Title: THAPSDRAFT_2063 SET domain-containing protein, Thalassiosira pseudonana

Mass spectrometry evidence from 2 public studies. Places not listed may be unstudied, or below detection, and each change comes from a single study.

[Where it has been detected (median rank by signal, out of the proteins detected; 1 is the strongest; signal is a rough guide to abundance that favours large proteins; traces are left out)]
  cultured cells  rank 3300 of 5300 (2 studies, 1200 to 5300)

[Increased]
  Thalassiosira pseudonana CCMP1335 cell cultures grown in pH-stat; high pCO2 low pH vs low pCO2 low pH: 1.8× (n=4)
  Thalassiosira pseudonana CCMP1335 cell cultures grown in pH-stat; high pCO2 low pH vs low pCO2 high pH: 2.4× (n=4)